# HDAC4 (Histone deacetylase 4) in Homo sapiens

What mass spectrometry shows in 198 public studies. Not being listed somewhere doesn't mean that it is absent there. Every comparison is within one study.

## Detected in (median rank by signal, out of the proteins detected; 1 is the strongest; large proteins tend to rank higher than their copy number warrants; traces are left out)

* myotubes: #260 of 4800 (1 study)
* OE19 cells: #670 of 3200 (1 study)
* MOLT-4 cells: #1100 of 5600 (2 studies, 900 to 1400)
* HSMM-C3 cells: #1200 of 4100 (1 study)
* pancreatic cancer cells: #1700 of 6300 (1 study)
* GAMG cells: #1800 of 7400 (1 study)
* MEL202 R625G-DEG cells: #2000 of 7900 (1 study)
* memory T cells: #1800 of 5500 (1 study)
* SW620 cells: #2100 of 6700 (4 studies, 830 to 3100)
* naive T cells: #1900 of 5400 (1 study)
* WM239A cells: #2300 of 7100 (1 study)
* T-ALL cells: #2400 of 7500 (1 study)
* OV81.2 cells: #2500 of 7200 (1 study)
* NCI-H929 cells: #3200 of 8500 (1 study)
* COR-L24 cells: #3200 of 8500 (1 study)
* SK-MEL-28 cells: #3700 of 11000 (1 study)
* mammary xenograft tumor (Homo sapiens with Mus musculus): #3200 of 8100 (1 study)
* mesangial cells: #3000 of 6800 (1 study)
* choroid plexus organoids: #2900 of 6300 (1 study)
* lung: #3200 of 7800 (2 studies, 2100 to 4300)
* UPMM3 cells: #2100 of 3200 (1 study)
* AML cells: #3000 of 6600 (1 study)
* Merkel cell carcinoma xenograft tumor (Homo sapiens with Mus musculus): #3800 of 11000 (1 study)
* cortical organoids: #2900 of 6100 (1 study)
* Jurkat cells: #3200 of 7100 (10 studies, middle half 2600 to 3600)
* HFFF-TERT fibroblasts (Homo sapiens with human cytomegalovirus): #3200 of 7300 (1 study)
* hippocampal graft (Homo sapiens with Mus musculus): #3300 of 7600 (1 study)
* induced neurons: #3400 of 8000 (2 studies, 2500 to 4200)
* LS180 cells: #3900 of 11000 (1 study)
* midbrain organoids: #3000 of 6300 (1 study)
* KCNR cells: #3600 of 8700 (1 study)
* MDA-MB-468 cells: #3600 of 8800 (2 studies)
* MAST109 cells: #3600 of 8700 (1 study)
* SW480 and SW620 cells: #2400 of 3700 (1 study)
* LM3 cells: #2800 of 5300 (1 study)
* SK-N-BE(2) cells: #3400 of 7600 (1 study)
* diffuse intrinsic pontine glioma cells: #2500 of 3800 (1 study)
* prefrontal cortex: #3700 of 8500 (1 study)
* cancer cell lines: #3400 of 6900 (2 studies, 3100 to 3700)
* synovial membrane: #3400 of 7000 (1 study)
* K029A cells: #3300 of 6600 (1 study)
* OCI-AML3 cells: #2700 of 4300 (3 studies, 150 to 3400)
* SW480 cells: #3800 of 8200 (2 studies, 2500 to 5000)
* dermal fibroblasts: #3400 of 6400 (3 studies, 2900 to 5400)
* Mast97 cells: #4000 of 8700 (1 study)
* HL-60 cells: #2600 of 3800 (1 study)
* MD55A3 cells: #3800 of 7700 (1 study)
* MIA PaCa-2 cells: #3500 of 6500 (2 studies, 3500 to 3600)
* HaCaT cells: #4000 of 8400 (1 study)
* JJN-3 cells: #4000 of 8400 (1 study)
* A549-hACE2 cells: #3600 of 6700 (1 study)
* A549-hACE2 cells (Homo sapiens with Severe acute respiratory syndrome coronavirus 2): #3600 of 6700 (1 study)
* DLD-1 cells: #4200 of 8900 (3 studies, 4000 to 6700)
* VL-17A cells: #3500 of 6100 (1 study)
* iPSC-derived retinal pigment epithelium: #3900 of 7600 (1 study)
* NCI-H1568 cells: #3800 of 7200 (1 study)
* THP-1 cells: #3500 of 6100 (6 studies, 840 to 4100)
* brain: #3600 of 6300 (1 study)
* THP-1 macrophages: #3600 of 6300 (2 studies, 2600 to 4600)
* white matter: #3800 of 6900 (1 study)
* VCaP cells: #3900 of 7100 (1 study)
* MV4-11 cells: #3900 of 7000 (4 studies, 2200 to 5700)
* Ewing sarcoma cells: #4000 of 7300 (1 study)
* pelvis bone marrow: #3400 of 5500 (1 study)
* MM.1S cells: #3900 of 6900 (4 studies, 3400 to 4500)
* OV231 cells: #4000 of 7200 (1 study)
* SKM-1 cells: #3600 of 6000 (1 study)
* MDA-MB-231 cells: #4500 of 9300 (3 studies, 3700 to 6200)
* vertebra bone marrow: #3500 of 5400 (1 study)
* pancreatic islets: #4000 of 6900 (1 study)
* blood neutrophils: #3400 of 5000 (1 study)
* ovarian clear cell carcinoma cells: #3700 of 6100 (1 study)
* SH-SY5Y cells: #4400 of 8400 (7 studies, 3600 to 6600)
* iPSC-derived cardiac cells: #4000 of 6800 (1 study)
* RKO cells: #4100 of 7400 (1 study)
* perirhinal cortex: #3400 of 4900 (1 study)
* A549 cells: #4400 of 8200 (5 studies, 2800 to 6100)
* A-498 cells: #4200 of 7400 (1 study)
* lymphoma cell lines: #4600 of 9100 (1 study)
* LP-1 cells: #4400 of 8100 (1 study)
* prostate cancer cells: #4800 of 9600 (1 study)
* fibroblasts (Homo sapiens with Murine respirovirus): #4200 of 7300 (1 study)
* A549-ACE2 cells (Homo sapiens with Severe acute respiratory syndrome coronavirus 2): #3900 of 6300 (1 study)
* fibroblasts: #4200 of 7300 (1 study)
* cancer-associated fibroblasts: #4000 of 6700 (2 studies, 3800 to 4300)
* OVCAR-3 cells: #4200 of 7300 (1 study)
* OPM-2 cells: #4500 of 8100 (1 study)
* HEK293 cells: #4600 of 8400 (4 studies, 4000 to 5200)
* 1321N1 cells: #5200 of 11000 (1 study)
* esophagus: #3900 of 6000 (1 study)
* medulloblastoma: #4400 of 7700 (2 studies, 4200 to 4600)
* head and neck squamous cell carcinoma tumor: #4800 of 9200 (1 study)
* SUM159PT cells: #4000 of 6400 (1 study)
* LM2 cells: #4300 of 7400 (1 study)
* iPSC-derived neurons: #4600 of 8100 (3 studies, 4300 to 4800)
* medulloblastoma tumor: #4600 of 8300 (1 study)
* PL-21 cells: #3900 of 5700 (1 study)
* OCI-AML5 cells: #3900 of 5900 (1 study)
* OCI-AML2 cells: #4000 of 6100 (1 study)
* EOL-1 cells: #3900 of 5900 (1 study)
* Mono-Mac-6 cells: #4000 of 6000 (1 study)
* NCI-H2030 cells: #4600 of 7900 (1 study)
* ML-2 cells: #4000 of 5800 (1 study)
* NB1 cells: #4800 of 8300 (2 studies, 4400 to 5100)
* renal proximal tubular epithelial cells (Homo sapiens with BK polyomavirus): #4200 of 6400 (1 study)
* organotypic epidermis: #4300 of 6700 (1 study)
* K562 cells: #4600 of 7600 (2 studies, 4200 to 5000)
* HUVEC: #4900 of 8500 (1 study)
* SEM cells: #4800 of 8100 (1 study)
* SIG-M5 cells: #4100 of 5800 (1 study)
* BT-20 cells: #4800 of 8100 (1 study)
* iPSC-derived astrocytes (Homo sapiens with JC polyomavirus): #4600 of 7600 (1 study)
* A549-ACE2 cells: #4200 of 6300 (1 study)
* peripheral blood mononuclear cells: #4200 of 6300 (1 study)
* KG-1a cells: #4100 of 6000 (1 study)
* induced pluripotent stem cells: #4600 of 7600 (4 studies, 4300 to 6600)
* renal proximal tubular epithelial cells: #4300 of 6400 (1 study)
* PLB-985 cells: #4100 of 5900 (1 study)
* HepG2 cells: #4800 of 8000 (4 studies, 3000 to 6300)
* mesenchymal stem cells: #4500 of 6900 (2 studies, 4100 to 4800)
* U937 cells: #4600 of 7300 (1 study)
* embryoid bodies: #4700 of 7200 (1 study)
* exocrine pancreas: #4500 of 6700 (1 study)
* metastatic pancreatic ductal adenocarcinoma tumor: #4600 of 7000 (1 study)
* foreskin fibroblasts: #5300 of 9000 (1 study)
* valve interstitial cells: #4900 of 7600 (1 study)
* THP-1 macrophages (Homo sapiens with Vaccinia virus): #4800 of 7200 (1 study)
* PC-3 cells: #4900 of 7600 (3 studies, 3000 to 6300)
* skin organoid epidermis: #4800 of 7100 (1 study)
* BT-549 cells: #5000 of 7500 (1 study)
* cultured breast cell line: #4800 of 6900 (1 study)
* A2780 cells: #4900 of 7300 (1 study)
* embryonic stem cells: #5500 of 9000 (1 study)
* HCT116 cells: #5300 of 8300 (5 studies, 3400 to 6200)
* melanoma: #5000 of 7300 (1 study)
* lentoid bodies: #5500 of 8700 (1 study)
* A375 cells: #5300 of 8100 (3 studies, 3700 to 5500)
* HT-29 cells: #5400 of 8300 (2 studies, 4000 to 6700)
* KBM-7 cells: #5100 of 7500 (1 study)
* BLM cells: #5200 of 7700 (1 study)
* BE(2)-C cells: #5100 of 7400 (1 study)
* SK-MEL-2 cells: #5400 of 8000 (1 study)
* Huh7 cells: #6200 of 10000 (2 studies, 5600 to 6700)
* TT cells: #5500 of 8100 (1 study)
* iPSC-derived cardiomyocytes: #5700 of 8500 (2 studies, 3700 to 7600)
* endothelial colony forming cells: #5600 of 8300 (1 study)
* glioblastoma cells: #5800 of 8700 (2 studies, 4900 to 6600)
* NCI-H1975 cells: #5500 of 7900 (1 study)
* liver endothelial cells: #5700 of 8400 (1 study)
* PSN1 cells: #5900 of 8900 (1 study)
* SNU-C5 cells: #5600 of 8000 (1 study)
* D283 Med cells: #6100 of 9600 (1 study)
* iPSC-derived dopaminergic neurons: #5900 of 8800 (1 study)
* LPS141 cells: #5700 of 8200 (1 study)
* SNU-C5 cells (Homo sapiens with Escherichia coli): #6100 of 9100 (1 study)
* kidney tubular epithelial cells: #6300 of 9200 (1 study)
* colorectal tumor: #6700 of 10000 (1 study)

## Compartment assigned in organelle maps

* cytosol: NCI-H2009 cells, A549 cells

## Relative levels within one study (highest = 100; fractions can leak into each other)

* MDA-MB-157 cells 100, CAL-51 cells 70, HCC1143 cells 69, BT-20 cells 69, down to T47D cells 38
* DND-41 cells 100, PF-382 cells 65, MOLT-3 cells 62, MOLT-4 cells 61, down to MN-60 cells 19
* COR-L24 cells 100, TT cells 22, SU.86.86 cells 4
* Jurkat cells 100, SK-N-AS cells 36, CAL-33 cells 20, HEK293T cells 14
* Jurkat cells 100, NCI-H2030 cells 48, BLM cells 32, SK-MEL-2 cells 32, down to SK-MEL-147 cells 11

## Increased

* EBV infection (2 days) vs uninfected [primary B cells isolated from human peripheral blood and cultured]: 1.5-fold (n=3)
* cortical organoids (IDMA medium) vs undifferentiated iPSCs [10-week cortical organoids differentiated from human induced pluripotent stem cells vs human induced pluripotent stem cells (UCLiOO017-A-1 line)]: 2.8-fold (n=3)
* embryoid bodies vs iPSCs [embryoid bodies differentiated from human hi12 iPSCs vs human hi12 induced pluripotent stem cells]: 1.5-fold (n=3)
* chronic heat stress 39 °C for 4 days vs 37 °C, Hsp90β knockout [human HEK293T cells]: 1.6-fold (n=3)
* C6L-deleted vs wild-type vaccinia virus infection (12 h) [human HFFF-TERT fibroblasts]: 2.1-fold (n=3)
* MG132 (from 2 h after infection) vs no MG132, in vaccinia virus infection at 12 h [human HFFF-TERT fibroblasts]: 2.2-fold (n=3)
* venetoclax-azacitidine resistant subline vs parental [human HL-60 acute myeloid leukemia cells]: 3.1-fold (n=4)
* RSL3 vs vehicle (DMSO) [human HT-1080 fibrosarcoma cells]: 1.3-fold (n=3)
* Ngn2-induced neurons (18 days) vs hiPSCs [human hiPSC-derived Ngn2-induced neurons vs human hiPSCs]: 3.7-fold (n=2)
* day 10 vs day 0 of neuronal differentiation [H9 human embryonic stem cells differentiating into induced neurons by NGN2 induction]: 1.3-fold (n=2)
* day 3 of neuronal differentiation vs undifferentiated iPSCs [human KOLF2.1J iPSCs differentiated into neurons in culture]: 2.3-fold (n=5)
* apical-out suspension culture vs Matrigel culture, both in differentiation medium for 6 days [human jejunal enteroids derived from adult stem cells]: 2.1-fold (n=4)
* pitavastatin (24 h) vs DMSO, in BRAF-inhibitor resistant cells [human K029A melanoma cells]: 1.4-fold (n=3)
* day 120 vs day 40 in hSYN1::dTomato+ neurons [hSYN1::dTomato-positive cells FACS-sorted from telencephalic organoids grown from human H9 dual reporter stem cells]: 2-fold (n=3)
* DOT1L inhibitor plus EZH2 inhibitor vs DMSO [human OCI-Ly18 diffuse large B cell lymphoma cells]: 1.7-fold (n=4)
* PC3 prostate cancer cells vs benign RWPE-1 cells, both in MEM [human PC3 prostate cancer cells vs human RWPE-1 benign prostate epithelial cells]: 2.4-fold (n=3)
* retinoic acid then retinoic acid plus TPA in 3% FBS for 6 days vs undifferentiated [human SH-SY5Y neuroblastoma cells]: 1.5-fold (n=3)
* EZH2 inhibitor vs DMSO [human SU-DHL-6 diffuse large B cell lymphoma cells]: 1.5-fold (n=4)
* SW620 vs SW480 cells [human SW620 colorectal adenocarcinoma cells vs human SW480 colorectal adenocarcinoma cells]: 1.3-fold (n=3)

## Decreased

* adrenocortical tumour vs normal adrenal tissue [adrenal gland tissue from children]: 1.6-fold (n=32)
* prototypic OROV BeAn infection vs mock [brain organoids derived from human induced pluripotent stem cells]: 1.7-fold (n=3)
* orthochromatic stage vs polychromatophilic stage [FACS-sorted erythroid cells from in vitro differentiation of human CD34+ hematopoietic stem and progenitor cells]: 1.9-fold (n=4)
* BRG1 knockout after 8 months vs early time point [human HCT116 colorectal cancer cells]: 1.6-fold (n=2)
* cycloheximide (100 µg/ml, 24 h) vs DMSO [human HEK293 cells]: 1.3-fold (n=3)
* MG132 vs DMSO in cysteine-free medium [human HEK293T cells]: 2-fold (n=4)
* vaccinia virus 6 h vs 18 h mock [human HFFF-TERT fibroblasts]: 1.4-fold (n=3)
* vaccinia virus 8 h vs 18 h mock [human HFFF-TERT fibroblasts]: 1.7-fold (n=3)
* vaccinia virus 12 h vs 18 h mock [human HFFF-TERT fibroblasts]: 2-fold (n=3)
* vaccinia virus 18 h vs 18 h mock [human HFFF-TERT fibroblasts]: 2-fold (n=3)
* vaccinia virus vs mock, both with AraC for 6 h [human HFFF-TERT fibroblasts]: 1.5-fold (n=3)
* replicative senescent vs proliferative [NP-40-soluble fraction of human IMR90 lung fibroblasts]: 1.9-fold (n=4)
* replicative senescent vs proliferative [total lysate of human IMR90 lung fibroblasts]: quantified only in Proliferative (n=4)
* Inflachromene (5 days) vs untreated [proliferative early-passage human IMR90 lung fibroblasts]: 1.6-fold (n=3)
* day 1 vs day 0 of neuronal differentiation [H9 human embryonic stem cells differentiating into induced neurons by NGN2 induction]: 1.5-fold (n=2)
* day 4 vs day 0 of neuronal differentiation [H9 human embryonic stem cells differentiating into induced neurons by NGN2 induction]: 1.4-fold (n=2)
* iPSC 201B7 vs parental dermal fibroblasts [human induced pluripotent stem cells 201B7 vs human dermal fibroblasts HDF1388 in culture]: 1.6-fold (n=3)
* day 4 of differentiation vs day 0 iPSCs [human Ff-I01 iPSCs differentiated into hepatocyte-like cells in 2D culture]: 1.5-fold (n=2)
* day 7 of differentiation vs day 0 iPSCs [human Ff-I01 iPSCs differentiated into hepatocyte-like cells in 2D culture]: 2.7-fold (n=3)
* day 9 of differentiation vs day 0 iPSCs [human Ff-I01 iPSCs differentiated into hepatocyte-like cells in 2D culture]: 2.7-fold (n=3)
* day 11 of differentiation vs day 0 iPSCs [human Ff-I01 iPSCs differentiated into hepatocyte-like cells in 2D culture]: 2.9-fold (n=3); this study has 3 more such comparisons
* chronic BRAF-inhibitor resistant vs parental, both DMSO-treated [human K029A melanoma cells]: 3.9-fold (n=3)
* pitavastatin plus GGPP vs pitavastatin alone, in BRAF-inhibitor resistant cells [human K029A melanoma cells]: 1.4-fold (n=3)
* palbociclib (7 days) vs DMSO, in serum-containing medium [human MDA-MB-231 breast cancer cells]: 1.4-fold (n=2)
* palbociclib (7 days) vs DMSO, serum-free medium for the last 24 h [human MDA-MB-231 breast cancer cells]: 1.4-fold (n=3)
* IGF1 supplementation vs none, day 5 of differentiation [primary human myotubes differentiated in culture from skeletal muscle myoblasts in serum-free medium]: 1.9-fold (n=4)
* IGF1 supplementation vs none, day 7 of differentiation [primary human myotubes differentiated in culture from skeletal muscle myoblasts in serum-free medium]: 1.8-fold (n=4)
* IGF1 supplementation vs none, day 8 of differentiation [primary human myotubes differentiated in culture from skeletal muscle myoblasts in serum-free medium]: 2.2-fold (n=4)
* IGF1 supplementation vs none, day 9 of differentiation [primary human myotubes differentiated in culture from skeletal muscle myoblasts in serum-free medium]: 2-fold (n=4)
* IGF1 supplementation vs none, day 10 of differentiation [primary human myotubes differentiated in culture from skeletal muscle myoblasts in serum-free medium]: 1.7-fold (n=4)
* 5 uM brequinar (24 h) vs DMSO [human PaTu-8988T pancreatic cancer cells]: 1.4-fold (n=3)
* day 8 vs day 0 of neuronal induction, 3D culture [human ReNcell neural stem cells differentiated into neurons]: 1.3-fold (n=2)
* day 18 vs day 0 of neuronal induction, 3D culture [human ReNcell neural stem cells differentiated into neurons]: 1.7-fold (n=2)
* FB23-2 (8 µM, 24 h) vs DMSO [patient-derived SU-DIPGXIII diffuse midline glioma cells]: quantified only in DMSO control (n=3)
* HDAC4 shRNA knockdown vs scrambled shRNA control [human UPMM2 uveal melanoma cells]: quantified only in control (n=2)
* HDAC4 shRNA knockdown vs scrambled shRNA control [human UPMM3 uveal melanoma cells]: quantified only in control (n=2)

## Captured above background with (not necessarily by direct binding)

* PRICKLE2 miniTurboID vs miniTurboID alone [streptavidin pull-downs of biotinylated proteins from human HEK293 T-REx cells expressing miniTurboID-V5]: 4-fold (n=5)
* C/EBPα p42-BirA vs BirA alone [neutravidin pull-downs of biotinylated proteins from human NB4 cells expressing BirA ligase]: 7.9-fold (n=8)
* C/EBPα p30-BirA vs BirA alone [neutravidin pull-downs of biotinylated proteins from human NB4 cells expressing BirA ligase]: 2.8-fold (n=4)

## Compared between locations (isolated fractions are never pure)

* blood outgrowth endothelial cells vs umbilical vein endothelial cells, both untreated [Homo sapiens]: 2.7-fold lower (n=3)
* nucleus vs cytosol, resting cells [Homo sapiens CD4+ T cells]: 1.6-fold lower (n=3)
* membrane/organelle fraction vs cytosol, resting cells [Homo sapiens CD4+ T cells]: 1.8-fold lower (n=3)
* cultured fibroblasts vs cultured keratinocytes [Homo sapiens]: 130-fold lower (n=5)

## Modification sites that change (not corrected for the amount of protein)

* S210 phosphorylation (P56524): 10% serum (10 min) vs untreated [human BT-474 cells]: 1.8-fold lower (n=4)
* S210 phosphorylation (P56524): 10% serum (10 min) vs untreated [human DLD-1 cells]: 3.4-fold lower (n=4)
* S210 phosphorylation (P56524): 10% serum (10 min) vs untreated [human ML-1 cells]: 1.5-fold lower (n=4)
* S246 phosphorylation (P56524): vvDD-IL2 vaccinia virus infection vs mock [human PANC-1 pancreatic carcinoma cells]: 1.5-fold lower (n=4)
* S246 phosphorylation (P56524): DYRK1A(WT)-SFB overexpression vs parental [human RPE-1 retinal pigment epithelial cells]: 1.5-fold lower (n=4)
* S266 phosphorylation (P56524): vvDD-IL2 vaccinia virus infection vs mock [human PANC-1 pancreatic carcinoma cells]: 1.5-fold lower (n=4)
* S339 phosphorylation (P56524): 10% serum (10 min) vs untreated [human cardiac myocytes (HCM) in culture]: 7.9-fold higher (n=4)
* S350 phosphorylation (P56524): 10% serum (10 min) vs untreated [human DLD-1 cells]: 180-fold lower (n=4)
* S350 phosphorylation (P56524): 10% serum (10 min) vs untreated [human ML-1 cells]: 100-fold lower (n=4)
* S467 phosphorylation (P56524): activation for 18 h vs unstimulated [human Jurkat T cells]: 1.6-fold higher (n=3)
* S467 phosphorylation (P56524): 10% serum (10 min) vs untreated [human ML-1 cells]: 1.9-fold higher (n=4)
* S467 phosphorylation (P56524): vvDD-IL2 vaccinia virus infection vs mock [human PANC-1 pancreatic carcinoma cells]: 1.8-fold lower (n=4)
* S467 phosphorylation (P56524): 2 µM rosiglitazone vs solvent control [differentiated human SGBS adipocytes at day 12]: 3-fold higher (n=4)
* S565 phosphorylation (P56524): SCF (30 min) vs untreated [human skin-derived mast cells cultured from skin]: 2-fold higher (n=3)
* S565 phosphorylation (P56524): SCF (30 min) vs untreated [human skin-derived mast cells cultured from foreskin tissue]: 2-fold higher (n=3)
* S565 phosphorylation (P56524): ETC-159 (56 h) vs vehicle [orthotopic xenograft tumours of human HPAF-II pancreatic cancer cells in NSG mice]: 2-fold lower (n=5)
* S58 phosphorylation (P56524): 10% serum (10 min) vs untreated [human BT-474 cells]: 6-fold lower (n=4)
* S58 phosphorylation (P56524): 10% serum (10 min) vs untreated [human cardiac myocytes (HCM) in culture]: 2.7-fold lower (n=4)
* S620 phosphorylation (P56524): 10% serum (10 min) vs untreated [human HepG2 cells]: 120-fold lower (n=4)
* S632 phosphorylation (P56524): cisplatin for 24 h vs untreated, V5 control cells [human OVCAR5 ovarian cancer cells]: 1.5-fold lower (n=4)
* S632 phosphorylation (P56524): LB-100 (4 µM, 12 h) vs untreated [human SW-480 colorectal adenocarcinoma cells]: quantified only in untreated (n=4)
* S633 phosphorylation (P56524): cisplatin for 24 h vs untreated, V5 control cells [human OVCAR5 ovarian cancer cells]: 1.6-fold lower (n=4)
* S633 phosphorylation (P56524): cisplatin for 24 h vs untreated, V5-CT45 cells [human OVCAR5 ovarian cancer cells]: 7.8-fold lower (n=4)
* T244 phosphorylation (P56524): DYRK1A(WT)-SFB overexpression vs parental [human RPE-1 retinal pigment epithelial cells]: 1.5-fold lower (n=4)
* Y346 phosphorylation (P56524): 10% serum (10 min) vs untreated [human cardiac myocytes (HCM) in culture]: 180-fold higher (n=4)
* Y346 phosphorylation (P56524): 10% serum (10 min) vs untreated [human MIA PaCa-2 cells]: 80-fold higher (n=4)